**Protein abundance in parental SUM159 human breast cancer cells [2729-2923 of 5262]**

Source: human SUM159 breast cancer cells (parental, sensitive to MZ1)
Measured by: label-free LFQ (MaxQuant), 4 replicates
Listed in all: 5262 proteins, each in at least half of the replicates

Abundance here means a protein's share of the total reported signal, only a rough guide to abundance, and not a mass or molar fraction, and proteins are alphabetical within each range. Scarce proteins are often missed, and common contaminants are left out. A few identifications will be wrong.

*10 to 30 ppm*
AARS2
ACYP1
AFAP1
AKAP8
AKT1S1
ALDH6A1
ANAPC1
ANK3
ANKHD1
ANKZF1
ARHGAP17
ARHGEF5
ARMCX3
ASAP2
ATP6V1D
B4GALT1
BCL2L13
BRCC3
BRI3BP
CAPG
CASP4
CCDC25
CCDC43
CCS
CDC123
CDH13
CDK2
CEBPB
CHID1
CHMP3
CISD1
COG1
COG4
COG5
CPT1A
DDX19A
DEGS1
DHRS7
DIP2B
DIS3L2
DNAJB6
DNASE2
DTD1
DUSP23
EIF2AK4
EIF2D
EPPK1
ERCC2
ESF1
EXOC5
FAR1
GALK2
GID8
GLMN
GM2A
GMPR2
GOPC
GOSR2
GSDMD
GSTM1/GSTM5/GSTM4
GTF2A2/ANKRD11
GTF2B
GTF3C1
GUK1
HCCS
HIKESHI
HYPK
IFIT3
INTS13
IQGAP3
ITCH
ITGB5
KDM3B
KIAA1217
KNTC1
KRR1
LAMA5
LOXL2
MAD1L1
MAGOHB
MAP2K3
METTL13
MGAT2
MICOS10
MICOS13
MINPP1
MIX23
MOB4
MPG
MRPL57
MRPS10
MRPS17
MRPS5
MSI2
MTA1
NAV1
NBN
NDUFAF4
NDUFS4
NDUFS5
NDUFS7
NEK7
NELFA
NELFB
NIPSNAP3A
NIT1
NLE1
NME7
NMT2
NTMT1
NUBP1
NUDT19
NUP210
NXN
OPTN
ORC3
P3H3
PAWR
PEX3
PEX5
PKN1
PNKP
PNPO
POLR2C
PPCS
PPFIA1
PPP3R1
PPP6R1
PRAMEF20
PREB
PSMD10
PVR
PYM1
RAPH1
RASA3
RBFOX2/RBFOX3/RBFOX1
RBM27
RBMS2
RCL1
RETSAT
RIDA
RNF20
RPE
RRAD
RUFY1
RWDD1
SCAMP4
SDC1
SDF2L1
SELENOH
SEMA3C
SH3BP4
SHPK
SIN3A
SKIC3
SLC38A1
SLX9
SMAP
SMPD4
SNRPF
SNX17
SPTLC2
SRPK2
STAT5B
SUGP2
SUPT6H
TAF15
TGFB1
TIMM23/TIMM23B
TIMM8A
TIMP1
TMEM106B
TNIP1
TOE1
TRIR
TRMT1L
TSC22D1
TTC4
TXN2
UBXN4
UFSP2
USP4
VCAN
VIRMA
VPS35L
WAPL
WASHC4
WDFY1
WDR4
WDR6
WIPF1
XPNPEP3
XRN1
ZBTB8OS
ZNF622